Title: EFHD2 – EF-hand domain family member D2 in Sus scrofa

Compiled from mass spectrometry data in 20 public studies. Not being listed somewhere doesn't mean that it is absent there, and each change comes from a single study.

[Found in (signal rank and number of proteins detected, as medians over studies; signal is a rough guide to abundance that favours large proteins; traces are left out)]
- airway leukocytes — #190 of 2400 (1 study)
- feces (microbial community with Sus scrofa domesticus) — #68 of 160 (1 study)
- peripheral blood mononuclear cells — #300 of 2800 (1 study)
- lung — #180 of 920 (1 study)
- stomach fundus — #310 of 2400 (1 study)
- distal colon — #440 of 3200 (1 study)
- lung lower lobe — #480 of 3200 (1 study)
- lung upper lobe — #480 of 2900 (1 study)
- bladder urothelium — #210 of 490 (1 study)
- lung — #620 of 4200 (2 studies, 550 to 700)
- proximal colon — #600 of 3500 (1 study)
- ileum — #630 of 3300 (1 study)
- stomach pylorus — #620 of 3000 (1 study)
- heart left ventricle — #800 of 3500 (1 study)
- jejunum (Sus scrofa domesticus with Porcine epidemic diarrhea virus) — #480 of 1300 (1 study)
- jejunum — #510 of 1300 (1 study)
- longissimus dorsi muscle — #1000 of 5100 (1 study)
- jejunum — #860 of 3500 (1 study)
- anterior pituitary cells — #1300 of 6400 (1 study)
- cerebral cortex — #1100 of 4600 (1 study)
- duodenum — #1100 of 3500 (1 study)
- cecum — #1200 of 3500 (1 study)
- caudate nucleus — #1400 of 5100 (1 study)
- fermented sausage (Sus scrofa with Lactococcus lactis) — #880 of 1900 (1 study)
- pancreas — #1700 of 6500 (2 studies, 17 to 3300)
- left ventricle — #1700 of 5000 (1 study)
- right ventricle — #1800 of 5000 (1 study)
- heart — #1300 of 2400 (1 study)
- right atrium — #2100 of 5200 (1 study)
- left atrium — #2400 of 5200 (1 study)
- skeletal muscle — #1800 of 3000 (1 study)
- pituitary gland — #2700 of 6400 (1 study)

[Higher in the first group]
- Duchenne muscular dystrophy model (DMD exon 52 deletion) vs wild type, in skeletal muscle (tibialis cranialis) of 3.5-month-old pigs: 3.3x (n=3)

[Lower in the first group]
- 6 months vs 0 months old, large-body Lijiang pigs, in longissimus dorsi muscle of large-body Lijiang pigs: 2.1x (n=3)